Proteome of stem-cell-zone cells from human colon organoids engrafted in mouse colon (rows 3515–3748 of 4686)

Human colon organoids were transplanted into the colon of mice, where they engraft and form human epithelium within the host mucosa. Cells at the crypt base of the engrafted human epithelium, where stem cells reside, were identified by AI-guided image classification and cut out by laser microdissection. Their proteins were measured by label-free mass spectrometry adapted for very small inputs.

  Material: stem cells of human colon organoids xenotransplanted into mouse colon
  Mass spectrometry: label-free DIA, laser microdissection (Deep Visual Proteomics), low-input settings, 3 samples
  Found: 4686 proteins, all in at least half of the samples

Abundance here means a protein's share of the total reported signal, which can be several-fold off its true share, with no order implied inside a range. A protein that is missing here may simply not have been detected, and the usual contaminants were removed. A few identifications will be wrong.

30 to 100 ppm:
  AASDHPPT, L-aminoadipate-semialdehyde dehydrogenase-phosphopantetheinyl transferase [Q9NRN7]
  ABCB10, ATP-binding cassette sub-family B member 10, mitochondrial [Q9NRK6]
  ABCC1, Multidrug resistance-associated protein 1 [P33527]
  ABCC4, ATP-binding cassette sub-family C member 4 [O15439]
  ACSL4, Long-chain-fatty-acid--CoA ligase 4 [O60488]
  ADGB, Androglobin [Q8N7X0]
  AGO2, Protein argonaute-2 [Q9UKV8]
  AGPAT3, 1-acyl-sn-glycerol-3-phosphate acyltransferase gamma [Q9NRZ7]
  AKAP8, A-kinase anchor protein 8 [O43823]
  ALG2, Alpha-1,3/1,6-mannosyltransferase ALG2 [Q9H553]
  ALG9, Alpha-1,2-mannosyltransferase ALG9 [Q9H6U8]
  ALOXE3, Hydroperoxide isomerase ALOXE3 [Q9BYJ1]
  ANO1, Anoctamin-1 [Q5XXA6]
  APP, Amyloid-beta precursor protein [P05067]
  ARAP1, Arf-GAP with Rho-GAP domain, ANK repeat and PH domain-containing protein 1 [Q96P48]
  ARHGAP12, Rho GTPase-activating protein 12 [Q8IWW6]
  ARHGAP26, Rho GTPase-activating protein 26 [Q9UNA1]
  ARMCX3, Armadillo repeat-containing X-linked protein 3 [Q9UH62]
  ATOX1, Copper transport protein ATOX1 [O00244]
  ATXN3, Ataxin-3 [P54252]
  B4GALT4, Beta-1,4-galactosyltransferase 4 [O60513]
  BAIAP2, BAR/IMD domain-containing adapter protein 2 [Q9UQB8]
  BCS1L, Mitochondrial chaperone BCS1 [Q9Y276]
  BIN1, Myc box-dependent-interacting protein 1 [O00499]
  BIN3, Bridging integrator 3 [Q9NQY0]
  BLOC1S1, Biogenesis of lysosome-related organelles complex 1 subunit 1 [P78537]
  BMP2K, BMP-2-inducible protein kinase [Q9NSY1]
  BOP1, Ribosome biogenesis protein BOP1 [Q14137]
  BORCS6, BLOC-1-related complex subunit 6 [Q96GS4]
  BRD4, Bromodomain-containing protein 4 [O60885]
  C8orf82, UPF0598 protein C8orf82 [Q6P1X6]
  CAB39L, Calcium-binding protein 39-like [Q9H9S4]
  CALB2, Calretinin [P22676]
  CAMSAP3, Calmodulin-regulated spectrin-associated protein 3 [Q9P1Y5]
  CARM1, Histone-arginine methyltransferase CARM1 [Q86X55]
  CEBPZ, CCAAT/enhancer-binding protein zeta [Q03701]
  CEP44, Centrosomal protein of 44 kDa [Q9C0F1]
  CERS2, Ceramide synthase 2 [Q96G23]
  CHAMP1, Chromosome alignment-maintaining phosphoprotein 1 [Q96JM3]
  CHD1L, Chromodomain-helicase-DNA-binding protein 1-like [Q86WJ1]
  CHD2, Chromodomain-helicase-DNA-binding protein 2 [O14647]
  CHTF18, Chromosome transmission fidelity protein 18 homolog [Q8WVB6]
  CIAO1, Probable cytosolic iron-sulfur protein assembly protein CIAO1 [O76071]
  CLIC6, Chloride intracellular channel protein 6 [Q96NY7]
  CNOT10, CCR4-NOT transcription complex subunit 10 [Q9H9A5]
  CNOT9, CCR4-NOT transcription complex subunit 9 [Q92600]
  COQ3, Ubiquinone biosynthesis O-methyltransferase, mitochondrial [Q9NZJ6]
  COX15, Heme A synthase COX15 [Q7KZN9]
  CRACR2A, EF-hand calcium-binding domain-containing protein 4B [Q9BSW2]
  CSNK1G3, Casein kinase I isoform gamma-3 [Q9Y6M4]
  CTSA, Lysosomal protective protein [P10619]
  CYFIP2, Cytoplasmic FMR1-interacting protein 2 [Q96F07]
  CYGB, Cytoglobin [Q8WWM9]
  DAP, Death-associated protein 1 [P51397]
  DCUN1D5, DCN1-like protein 5 [Q9BTE7]
  DDB2, DNA damage-binding protein 2 [Q92466]
  DDX60, Probable ATP-dependent RNA helicase DDX60 [Q8IY21]
  DHX30, ATP-dependent RNA helicase DHX30 [Q7L2E3]
  DLG3, Disks large homolog 3 [Q92796]
  DNAJC2, DnaJ homolog subfamily C member 2 [Q99543]
  DNM1, Dynamin-1 [Q05193]
  DTX3L, E3 ubiquitin-protein ligase DTX3L [Q8TDB6]
  DUSP14, Dual specificity protein phosphatase 14 [O95147]
  ECSIT, Evolutionarily conserved signaling intermediate in Toll pathway, mitochondrial [Q9BQ95]
  EDC3, Enhancer of mRNA-decapping protein 3 [Q96F86]
  EHBP1L1, EH domain-binding protein 1-like protein 1 [Q8N3D4]
  EHMT1, Histone-lysine N-methyltransferase EHMT1 [Q9H9B1]
  EIF4G3, Eukaryotic translation initiation factor 4 gamma 3 [O43432]
  ENOSF1, Mitochondrial enolase superfamily member 1 [Q7L5Y1]
  EPB41L4B, Band 4.1-like protein 4B [Q9H329]
  EPS8, Epidermal growth factor receptor kinase substrate 8 [Q12929]
  ERC1, ELKS/Rab6-interacting/CAST family member 1 [Q8IUD2]
  FAM114A2, Protein FAM114A2 [Q9NRY5]
  FAM241B, Protein FAM241B [Q96D05]
  FAM50A, Protein FAM50A [Q14320]
  FAM98A, Protein FAM98A [Q8NCA5]
  FASTKD5, FAST kinase domain-containing protein 5, mitochondrial [Q7L8L6]
  FGGY, FGGY carbohydrate kinase domain-containing protein [Q96C11]
  FOCAD, Focadhesin [Q5VW36]
  GABPA, GA-binding protein alpha chain [Q06546]
  GATA6, Transcription factor GATA-6 [Q92908]
  GATAD2A, Transcriptional repressor p66-alpha [Q86YP4]
  GCG, Pro-glucagon [P01275]
  GMPR2, GMP reductase 2 [Q9P2T1]
  GNPAT, Dihydroxyacetone phosphate acyltransferase [O15228]
  GPATCH8, G patch domain-containing protein 8 [Q9UKJ3]
  GPR89A/GPR89B, Golgi pH regulator A [B7ZAQ6]
  GPRC5A, Retinoic acid-induced protein 3 [Q8NFJ5]
  GSK3A, Glycogen synthase kinase-3 alpha [P49840]
  GTPBP10, GTP-binding protein 10 [A4D1E9]
  HS1BP3, HCLS1-binding protein 3 [Q53T59]
  IDI1, Isopentenyl-diphosphate Delta-isomerase 1 [Q13907]
  IMP3, U3 small nucleolar ribonucleoprotein protein IMP3 [Q9NV31]
  IMPACT, Protein IMPACT [Q9P2X3]
  INTS11, Integrator complex subunit 11 [Q5TA45]
  INTS6, Integrator complex subunit 6 [Q9UL03]
  INTS6L, Integrator complex subunit 6-like [Q5JSJ4]
  IRAK4, Interleukin-1 receptor-associated kinase 4 [Q9NWZ3]
  IWS1, Protein IWS1 homolog [Q96ST2]
  KIF2C, Kinesin-like protein KIF2C [Q99661]
  KIF4A, Chromosome-associated kinesin KIF4A [O95239]
  KPNA3, Importin subunit alpha-4 [O00505]
  LAMTOR5, Ragulator complex protein LAMTOR5 [O43504]
  LGALS8, Galectin-8 [O00214]
  LPCAT4, Lysophospholipid acyltransferase LPCAT4 [Q643R3]
  LRRC41, Leucine-rich repeat-containing protein 41 [Q15345]
  LYRM4, LYR motif-containing protein 4 [Q9HD34]
  MAPRE3, Microtubule-associated protein RP/EB family member 3 [Q9UPY8]
  MBNL1, Muscleblind-like protein 1 [Q9NR56]
  MCEE, Methylmalonyl-CoA epimerase, mitochondrial [Q96PE7]
  MDN1, Midasin [Q9NU22]
  MED4, Mediator of RNA polymerase II transcription subunit 4 [Q9NPJ6]
  METTL14, N(6)-adenosine-methyltransferase non-catalytic subunit METTL14 [Q9HCE5]
  MFN1, Mitofusin-1 [Q8IWA4]
  MGAT1, Alpha-1,3-mannosyl-glycoprotein 2-beta-N-acetylglucosaminyltransferase [P26572]
  MLYCD, Malonyl-CoA decarboxylase, mitochondrial [O95822]
  MMP14, Matrix metalloproteinase-14 [P50281]
  MOB2, MOB kinase activator 2 [Q70IA6]
  MORF4L2, Mortality factor 4-like protein 2 [Q15014]
  MOV10, Helicase MOV-10 [Q9HCE1]
  MPI, Mannose-6-phosphate isomerase [P34949]
  MRI1, Methylthioribose-1-phosphate isomerase [Q9BV20]
  MRPL53, Large ribosomal subunit protein mL53 [Q96EL3]
  MRPS11, Small ribosomal subunit protein uS11m [P82912]
  MSRA, Mitochondrial peptide methionine sulfoxide reductase [Q9UJ68]
  NBN, Nibrin [O60934]
  NDE1, Nuclear distribution protein nudE homolog 1 [Q9NXR1]
  NDUFA11, NADH dehydrogenase [ubiquinone] 1 alpha subcomplex subunit 11 [Q86Y39]
  NOP14, Nucleolar protein 14 [P78316]
  NOS1AP, Carboxyl-terminal PDZ ligand of neuronal nitric oxide synthase protein [O75052]
  NOSTRIN, Nostrin [Q8IVI9]
  NRBP1, Nuclear receptor-binding protein [Q9UHY1]
  NUDT8, Mitochondrial coenzyme A diphosphatase NUDT8 [Q8WV74]
  NUFIP2, FMR1-interacting protein NUFIP2 [Q7Z417]
  OARD1, ADP-ribose glycohydrolase OARD1 [Q9Y530]
  OAS3, 2'-5'-oligoadenylate synthase 3 [Q9Y6K5]
  PALS1, Protein PALS1 [Q8N3R9]
  PANK4, 4'-phosphopantetheine phosphatase [Q9NVE7]
  PCDH1, Protocadherin-1 [Q08174]
  PELP1, Proline-, glutamic acid- and leucine-rich protein 1 [Q8IZL8]
  PGGT1B, Geranylgeranyl transferase type-1 subunit beta [P53609]
  PGK2, Phosphoglycerate kinase 2 [P07205]
  PGP, Glycerol-3-phosphate phosphatase [A6NDG6]
  PIGO, GPI ethanolamine phosphate transferase 3, catalytic subunit [Q8TEQ8]
  PIGT, GPI-anchor transamidase component PIGT [Q969N2]
  PIK3C2A, Phosphatidylinositol 4-phosphate 3-kinase C2 domain-containing subunit alpha [O00443]
  PIK3R1, Phosphatidylinositol 3-kinase regulatory subunit alpha [P27986]
  PIN4, Peptidyl-prolyl cis-trans isomerase NIMA-interacting 4 [Q9Y237]
  PKP4, Plakophilin-4 [Q99569]
  PLCD1, 1-phosphatidylinositol 4,5-bisphosphate phosphodiesterase delta-1 [P51178]
  PLD3, 5'-3' exonuclease PLD3 [Q8IV08]
  POLR1B, DNA-directed RNA polymerase I subunit RPA2 [Q9H9Y6]
  POLR2D, DNA-directed RNA polymerase II subunit RPB4 [O15514]
  POLR2J, DNA-directed RNA polymerase II subunit RPB11-a [P52435]
  POLR2K, DNA-directed RNA polymerases I, II, and III subunit RPABC4 [P53803]
  PPFIA1, Liprin-alpha-1 [Q13136]
  PPIL2, RING-type E3 ubiquitin-protein ligase PPIL2 [Q13356]
  PPOX, Protoporphyrinogen oxidase [P50336]
  PPP1R2, Protein phosphatase inhibitor 2 [P41236]
  PPP6C, Serine/threonine-protein phosphatase 6 catalytic subunit [O00743]
  PRIM2, DNA primase large subunit [P49643]
  PRORP, Mitochondrial ribonuclease P catalytic subunit [O15091]
  PTK2, Focal adhesion kinase 1 [Q05397]
  QPRT, Nicotinate-nucleotide pyrophosphorylase [carboxylating] [Q15274]
  RAB43, Ras-related protein Rab-43 [Q86YS6]
  RAB9A, Ras-related protein Rab-9A [P51151]
  RABEP1, Rab GTPase-binding effector protein 1 [Q15276]
  RABGAP1, Rab GTPase-activating protein 1 [Q9Y3P9]
  RABL3, Rab-like protein 3 [Q5HYI8]
  RAC2, Ras-related C3 botulinum toxin substrate 2 [P15153]
  RAD1, Cell cycle checkpoint protein RAD1 [O60671]
  RALGAPB, Ral GTPase-activating protein subunit beta [Q86X10]
  RAP1GDS1, Rap1 GTPase-GDP dissociation stimulator 1 [P52306]
  RARS2, Probable arginine--tRNA ligase, mitochondrial [Q5T160]
  RASA1, Ras GTPase-activating protein 1 [P20936]
  RFC3, Replication factor C subunit 3 [P40938]
  RGS10, Regulator of G-protein signaling 10 [O43665]
  RIN1, Ras and Rab interactor 1 [Q13671]
  RIPK1, Receptor-interacting serine/threonine-protein kinase 1 [Q13546]
  RPL7L1, Ribosomal protein uL30-like [Q6DKI1]
  RPP30, Ribonuclease P protein subunit p30 [P78346]
  RRAS2, Ras-related protein R-Ras2 [P62070]
  SATB2, DNA-binding protein SATB2 [Q9UPW6]
  SCAF4, SR-related and CTD-associated factor 4 [O95104]
  SCGN, Secretagogin [O76038]
  SCRN1, Secernin-1 [Q12765]
  SDCBP, Syntenin-1 [O00560]
  SDF2L1, Stromal cell-derived factor 2-like protein 1 [Q9HCN8]
  SELENOS, Selenoprotein S [Q9BQE4]
  SLC12A9, Solute carrier family 12 member 9 [Q9BXP2]
  SMIM20, Small integral membrane protein 20 [Q8N5G0]
  SORBS2, Sorbin and SH3 domain-containing protein 2 [O94875]
  SPINT2, Kunitz-type protease inhibitor 2 [O43291]
  SRBD1, S1 RNA-binding domain-containing protein 1 [Q8N5C6]
  SS18, Protein SSXT [Q15532]
  ST3GAL4, CMP-N-acetylneuraminate-beta-galactosamide-alpha-2,3-sialyltransferase 4 [Q11206]
  STAT5B, Signal transducer and activator of transcription 5B [P51692]
  STK4, Serine/threonine-protein kinase 4 [Q13043]
  STRBP, Spermatid perinuclear RNA-binding protein [Q96SI9]
  STX5, Syntaxin-5 [Q13190]
  SYNJ2, Synaptojanin-2 [O15056]
  SYTL2, Synaptotagmin-like protein 2 [Q9HCH5]
  SYVN1, E3 ubiquitin-protein ligase synoviolin [Q86TM6]
  TAOK3, Serine/threonine-protein kinase TAO3 [Q9H2K8]
  TBCE, Tubulin-specific chaperone E [Q15813]
  TFB1M, Dimethyladenosine transferase 1, mitochondrial [Q8WVM0]
  TFCP2, Alpha-globin transcription factor CP2 [Q12800]
  TIMM29, Mitochondrial import inner membrane translocase subunit Tim29 [Q9BSF4]
  TMEM263, Transmembrane protein 263 [Q8WUH6]
  TNPO2, Transportin-2 [O14787]
  TOR1AIP2, Torsin-1A-interacting protein 2 [Q8NFQ8]
  TRIM26, Tripartite motif-containing protein 26 [Q12899]
  TRIP12, E3 ubiquitin-protein ligase TRIP12 [Q14669]
  TRIP6, Thyroid receptor-interacting protein 6 [Q15654]
  TRNT1, CCA tRNA nucleotidyltransferase 1, mitochondrial [Q96Q11]
  TRUB1, Pseudouridylate synthase TRUB1 [Q8WWH5]
  TUBGCP3, Gamma-tubulin complex component 3 [Q96CW5]
  UBLCP1, Ubiquitin-like domain-containing CTD phosphatase 1 [Q8WVY7]
  UBXN6, UBX domain-containing protein 6 [Q9BZV1]
  USP47, Ubiquitin carboxyl-terminal hydrolase 47 [Q96K76]
  UTP15, U3 small nucleolar RNA-associated protein 15 homolog [Q8TED0]
  UTP6, U3 small nucleolar RNA-associated protein 6 homolog [Q9NYH9]
  VPS26C, Vacuolar protein sorting-associated protein 26C [O14972]
  VPS45, Vacuolar protein sorting-associated protein 45 [Q9NRW7]
  VPS50, Syndetin [Q96JG6]
  WAPL, Wings apart-like protein homolog [Q7Z5K2]
  WDR3, WD repeat-containing protein 3 [Q9UNX4]
  WDR45B, WD repeat domain phosphoinositide-interacting protein 3 [Q5MNZ6]
  WTAP, Pre-mRNA-splicing regulator WTAP [Q15007]
  YTHDC1, YTH domain-containing protein 1 [Q96MU7]
  ZC3H18, Zinc finger CCCH domain-containing protein 18 [Q86VM9]
  ZC3H4, Zinc finger CCCH domain-containing protein 4 [Q9UPT8]
  ZMAT2, Zinc finger matrin-type protein 2 [Q96NC0]
  ZW10, Centromere/kinetochore protein zw10 homolog [O43264]